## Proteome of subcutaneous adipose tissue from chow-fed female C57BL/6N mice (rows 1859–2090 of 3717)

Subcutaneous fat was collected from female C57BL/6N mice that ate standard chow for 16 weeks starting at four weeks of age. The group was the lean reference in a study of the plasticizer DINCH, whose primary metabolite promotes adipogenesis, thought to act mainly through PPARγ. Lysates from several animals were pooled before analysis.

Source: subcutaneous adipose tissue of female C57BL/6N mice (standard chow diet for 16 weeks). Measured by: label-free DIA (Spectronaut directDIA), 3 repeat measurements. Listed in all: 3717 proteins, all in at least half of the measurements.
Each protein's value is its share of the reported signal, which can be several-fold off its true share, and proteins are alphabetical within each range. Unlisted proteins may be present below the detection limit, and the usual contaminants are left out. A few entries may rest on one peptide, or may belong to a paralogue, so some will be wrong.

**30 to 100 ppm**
Aarsd1, Alanyl-tRNA editing protein Aarsd1
Abcb1b, ATP-dependent translocase ABCB1
Abi1, Abl interactor 1
Acot7, Cytosolic acyl coenzyme A thioester hydrolase
Actr1a, Alpha-centractin
Ada, Adenosine deaminase
Adhfe1, Hydroxyacid-oxoacid transhydrogenase, mitochondrial
Adss2, Adenylosuccinate synthetase isozyme 2
Aifm2, Ferroptosis suppressor protein 1
Aldh1b1, Aldehyde dehydrogenase X, mitochondrial
Aldh3a2, Aldehyde dehydrogenase family 3 member A2
Anp32b, Acidic leucine-rich nuclear phosphoprotein 32 family member B
Aqp5, Aquaporin-5
Arpc2, Actin-related protein 2/3 complex subunit 2
Atp6v0a1, V-type proton ATPase 116 kDa subunit a 1
Brca2, Breast cancer type 2 susceptibility protein homolog
Btf3, Transcription factor BTF3
Bzw1, eIF5-mimic protein 2
C1qtnf9, Complement C1q and tumor necrosis factor-related protein 9
Cd44, CD44 antigen
Cdc123, Translation initiation factor eIF2 assembly protein
Chchd6, MICOS complex subunit Mic25
Clip1, CAP-Gly domain-containing linker protein 1
Clta, Clathrin light chain A
Col3a1, Collagen alpha-1(III) chain
Coq6, Ubiquinone biosynthesis monooxygenase COQ6, mitochondrial
Cpxm1, Probable carboxypeptidase X1
Csf1r, Macrophage colony-stimulating factor 1 receptor
Csnk2b, Casein kinase II subunit beta
Dctn4, Dynactin subunit 4
Dhx9, ATP-dependent RNA helicase A
Dnm1, Dynamin-1
Dpep3, Dipeptidase 3
Dpf2, Zinc finger protein ubi-d4
Efhd1, EF-hand domain-containing protein D1
Eif3a, Eukaryotic translation initiation factor 3 subunit A
Eif3d, Eukaryotic translation initiation factor 3 subunit D
Eif4a2, Eukaryotic initiation factor 4A-II
Eif4e, Eukaryotic translation initiation factor 4E
Emc8, ER membrane protein complex subunit 8
Ephx1, Epoxide hydrolase 1
Eprs1, Bifunctional glutamate/proline--tRNA ligase
Erap1, Endoplasmic reticulum aminopeptidase 1
Erc1, ELKS/Rab6-interacting/CAST family member 1
Faf1, FAS-associated factor 1
Fbln2, Fibulin-2
Fcgrt, IgG receptor FcRn large subunit p51
Fkbp10, Peptidyl-prolyl cis-trans isomerase FKBP10
Fkbp15, FK506-binding protein 15
Fmo1, Flavin-containing monooxygenase 1
Gaa, Lysosomal alpha-glucosidase
Ggt5, Glutathione hydrolase 5 proenzyme
Glrx, Glutaredoxin-1
Gls, Glutaminase kidney isoform, mitochondrial
Gm2a, Ganglioside GM2 activator
Gng2, Guanine nucleotide-binding protein G(I)/G(S)/G(O) subunit gamma-2
Gopc, Golgi-associated PDZ and coiled-coil motif-containing protein
Gphn, Gephyrin
Gspt2, Eukaryotic peptide chain release factor GTP-binding subunit ERF3B
Hdhd2, Haloacid dehalogenase-like hydrolase domain-containing protein 2
Hnrnph2, Heterogeneous nuclear ribonucleoprotein H2
Hsdl2, Hydroxysteroid dehydrogenase-like protein 2
Ide, Insulin-degrading enzyme
Ifi211, Interferon-activable protein 211
Igf2r, Cation-independent mannose-6-phosphate receptor
Igfbp6, Insulin-like growth factor-binding protein 6
Igkv12-41, Immunoglobulin kappa chain variable 12-41
Ikbip, Inhibitor of nuclear factor kappa-B kinase-interacting protein
Il16, Pro-interleukin-16
Ilk, Scaffold protein ILK
Ipo9, Importin-9
Irf2bp2, Interferon regulatory factor 2-binding protein 2
Itgb2, Integrin beta-2
Ivns1abp, Influenza virus NS1A-binding protein homolog
Jak1, Tyrosine-protein kinase JAK1
Klc4, Kinesin light chain 4
Ldah, Lipid droplet-associated hydrolase
Lrrfip2, Leucine-rich repeat flightless-interacting protein 2
Lsm3, U6 snRNA-associated Sm-like protein LSm3
Ltbp4, Latent-transforming growth factor beta-binding protein 4
Man2c1, Alpha-mannosidase 2C1
Map2k1, Dual specificity mitogen-activated protein kinase kinase 1
Map6, Microtubule-associated protein 6
Mbl2, Mannose-binding protein C
Metap1, Methionine aminopeptidase 1
Metap2, Methionine aminopeptidase 2
Mindy1, Ubiquitin carboxyl-terminal hydrolase MINDY-1
Mmab, Corrinoid adenosyltransferase MMAB
Mup18, Major urinary protein 18
Mup3, Major urinary protein 3
Myadm, Myeloid-associated differentiation marker
Mydgf, Myeloid-derived growth factor
Myl1, Myosin light chain 1/3, skeletal muscle isoform
Nae1, NEDD8-activating enzyme E1 regulatory subunit
Naxd, ATP-dependent (S)-NAD(P)H-hydrate dehydratase
Ndufa5, NADH dehydrogenase [ubiquinone] 1 alpha subcomplex subunit 5
Ndufa6, NADH dehydrogenase [ubiquinone] 1 alpha subcomplex subunit 6
Nfkb1, Nuclear factor NF-kappa-B p105 subunit
Nhlrc2, NHL repeat-containing protein 2
Npepl1, Probable aminopeptidase NPEPL1
Npepps, Puromycin-sensitive aminopeptidase
Nploc4, Nuclear protein localization protein 4 homolog
Nudt13, NAD(P)H pyrophosphatase NUDT13, mitochondrial
Oga, Protein O-GlcNAcase
P01636, Ig kappa chain V-V region MOPC 149
Pcyt1a, Choline-phosphate cytidylyltransferase A
Pex5, Peroxisomal targeting signal 1 receptor
Pfdn2, Prefoldin subunit 2
Plod3, Multifunctional procollagen lysine hydroxylase and glycosyltransferase LH3
Pltp, Phospholipid transfer protein
Pml, Protein PML
Pmm2, Phosphomannomutase 2
Pmpca, Mitochondrial-processing peptidase subunit alpha
Ppp1r10, Serine/threonine-protein phosphatase 1 regulatory subunit 10
Preb, Guanine nucleotide-exchange factor SEC12
Prkca, Protein kinase C alpha type
Prpf3, U4/U6 small nuclear ribonucleoprotein Prp3
Prpf31, U4/U6 small nuclear ribonucleoprotein Prp31
Prrc2c, Protein PRRC2C
Psmd10, 26S proteasome non-ATPase regulatory subunit 10
Rab2a, Ras-related protein Rab-2A
Rab5b, Ras-related protein Rab-5B
Rap2c, Ras-related protein Rap-2c
Rbm22, Pre-mRNA-splicing factor RBM22
Rbms3, RNA-binding motif, single-stranded-interacting protein 3
Rmdn3, Regulator of microtubule dynamics protein 3
Rpa2, Replication protein A 32 kDa subunit
Rpl29, Large ribosomal subunit protein eL29
Rpl4, Large ribosomal subunit protein uL4
Rplp0, Large ribosomal subunit protein uL10
Rps24, Small ribosomal subunit protein eS24
Rps6ka3, Ribosomal protein S6 kinase alpha-3
Rtcb, RNA-splicing ligase RtcB homolog
Scpep1, Retinoid-inducible serine carboxypeptidase
Sdf2l1, Stromal cell-derived factor 2-like protein 1
Sec22b, Vesicle-trafficking protein SEC22b
Sec61a1, Protein transport protein Sec61 subunit alpha isoform 1
Septin5, Septin-5
Sf1, Splicing factor 1
Shmt1, Serine hydroxymethyltransferase, cytosolic
Smpdl3a, Cyclic GMP-AMP phosphodiesterase SMPDL3A
Sp100, Nuclear autoantigen Sp-100
Stat3, Signal transducer and activator of transcription 3
Supt5h, Transcription elongation factor SPT5
Tbc1d17, TBC1 domain family member 17
Tbl1x, F-box-like/WD repeat-containing protein TBL1X
Tcof1, Treacle protein
Tdrp, Testis development-related protein
Tecr, Very-long-chain enoyl-CoA reductase
Tes, Testin
Thnsl2, Threonine synthase-like 2
Tia1, Cytotoxic granule associated RNA binding protein TIA1
Tomm22, Mitochondrial import receptor subunit TOM22 homolog
Tor1aip1, Torsin-1A-interacting protein 1
Tpp1, Tripeptidyl-peptidase 1
Tpt1, Translationally-controlled tumor protein
Trim29, Tripartite motif-containing protein 29
Tsn, Translin
Txndc12, Thioredoxin domain-containing protein 12
Ugt1a1, UDP-glucuronosyltransferase 1A1
Usp47, Ubiquitin carboxyl-terminal hydrolase 47
Vdac2, Non-selective voltage-gated ion channel VDAC2
Vps13c, Intermembrane lipid transfer protein VPS13C
Wdr81, WD repeat-containing protein 81
Xpo1, Exportin-1

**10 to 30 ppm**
Akr1d1, Aldo-keto reductase family 1 member D1
Alg2, Alpha-1,3/1,6-mannosyltransferase ALG2
Ash2l, Set1/Ash2 histone methyltransferase complex subunit ASH2
Atp6v1e1, V-type proton ATPase subunit E 1
Bin2, Bridging integrator 2
Blnk, B-cell linker protein
Cbx5, Chromobox protein homolog 5
Cd2ap, CD2-associated protein
Cfl2, Cofilin-2
Chordc1, Cysteine and histidine-rich domain-containing protein 1
Csnk2a1, Casein kinase II subunit alpha
Ctsf, Cathepsin F
Diaph1, Protein diaphanous homolog 1
Ehd4, EH domain-containing protein 4
Emilin2, EMILIN-2
Enoph1, Enolase-phosphatase E1
Epx, Eosinophil peroxidase
Ero1a, ERO1-like protein alpha
Fam107b, Protein FAM107B
Fbp1, Fructose-1,6-bisphosphatase 1
Fcgr2, Low affinity immunoglobulin gamma Fc region receptor II
Git1, ARF GTPase-activating protein GIT1
Gna13, Guanine nucleotide-binding protein subunit alpha-13
Gnao1, Guanine nucleotide-binding protein G(o) subunit alpha
Gtf2f1, General transcription factor IIF subunit 1
H6pd, GDH/6PGL endoplasmic bifunctional protein
Hmbs, Porphobilinogen deaminase
Igbp1, Immunoglobulin-binding protein 1
Igsf8, Immunoglobulin superfamily member 8
Ipo5, Importin-5
Iscu, Iron-sulfur cluster assembly enzyme ISCU
Kbtbd11, Kelch repeat and BTB domain-containing protein 11
Kif1c, Kinesin-like protein KIF1C
Lamtor3, Ragulator complex protein LAMTOR3
Mix23, Protein MIX23
Mme, Neprilysin
Mybpc2, Myosin-binding protein C, fast-type
Nolc1, Nucleolar and coiled-body phosphoprotein 1
Pals2, Protein PALS2
Papss2, Bifunctional 3'-phosphoadenosine 5'-phosphosulfate synthase 2
Pdcd10, Programmed cell death protein 10
Pdcl3, Phosducin-like protein 3
Phpt1, 14 kDa phosphohistidine phosphatase
Plscr4, Phospholipid scramblase 4
Podn, Podocan
Polr2e, DNA-directed RNA polymerases I, II, and III subunit RPABC1
Prkar1a, cAMP-dependent protein kinase type I-alpha regulatory subunit
Rimoc1, RAB7A-interacting MON1-CCZ1 complex subunit 1
Rpl21, Large ribosomal subunit protein eL21
Rps19, Small ribosomal subunit protein eS19
Scd1, Acyl-CoA desaturase 1
Sele, E-selectin
Septin10, Septin-10
Serpinb8, Serpin B8
Slc25a22, Mitochondrial glutamate carrier 1
Slc29a1, Equilibrative nucleoside transporter 1
Slk, STE20-like serine/threonine-protein kinase
Snw1, SNW domain-containing protein 1
Ssbp1, Single-stranded DNA-binding protein, mitochondrial
Stat5a, Signal transducer and activator of transcription 5A
Stk24, Serine/threonine-protein kinase 24
Tbcel, Tubulin-specific chaperone cofactor E-like protein
Tgfbr3, Transforming growth factor beta receptor type 3
Timm50, Mitochondrial import inner membrane translocase subunit TIM50
Trim23, E3 ubiquitin-protein ligase TRIM23
Tsc22d4, TSC22 domain family protein 4
Usp39, Ubiquitin carboxyl-terminal hydrolase 39